## Streptomyces coelicolor SCO2001 Secreted protein

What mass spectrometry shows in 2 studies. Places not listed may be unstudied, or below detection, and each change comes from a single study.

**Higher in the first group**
- mycelium of Streptomyces coelicolor M1152 from batch fermentations; 65 h vs 33 h after inoculation (after vs before phosphate depletion): quantified only in M1152 65 h (n=3)
- Streptomyces coelicolor colonies grown on SFM agar; strain 2H1A vs wild type: 1.7-fold (n=3)
- Streptomyces coelicolor colonies grown on SFM agar; strain 8H1B vs wild type: 2-fold (n=3)
- Streptomyces coelicolor colonies grown on SFM agar; strain 9H1B vs wild type: 2-fold (n=3)